== Escherichia coli aroM, Protein AroM ==

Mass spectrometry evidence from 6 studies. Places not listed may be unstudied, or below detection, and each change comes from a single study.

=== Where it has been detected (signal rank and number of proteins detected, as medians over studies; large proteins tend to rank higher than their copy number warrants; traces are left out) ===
  biofilm	rank 1700 of 2500 (1 study)

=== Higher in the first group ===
  aerobic vs anaerobic growth, wild type — uropathogenic Escherichia coli CFT073 cells grown in MOPS glucose minimal medium — 1.6-fold (n=3)
  aerobic vs anaerobic growth, wild type — Escherichia coli K-12 MG1655 cells grown in MOPS glucose minimal medium — 1.6-fold (n=3)
  tolC ybjP double deletion vs wild type, stationary phase — Escherichia coli BW25113 cells grown in Mueller Hinton broth, stationary phase — 1.7-fold (n=3)

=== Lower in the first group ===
  glucose plus casamino acids vs glucose only, wild type — Escherichia coli BW25113 cells grown in M9 minimal medium — quantified only in WT glucose (n=3)
  glucose plus casamino acids vs glucose only, strain LY177 — Escherichia coli cells grown in M9 minimal medium — 2.7-fold (n=3)

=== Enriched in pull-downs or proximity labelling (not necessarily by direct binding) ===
  probe A-PM-P2 50 µM vs DMSO — probe-labelled Escherichia coli K-12 cells, avidin pull-down — quantified only in probe 50 µM (n=4)
  Resc4 pull-down vs column without bait — soluble lysate of Escherichia coli on Ni-NTA columns — quantified only in Resc4 bait (n=2)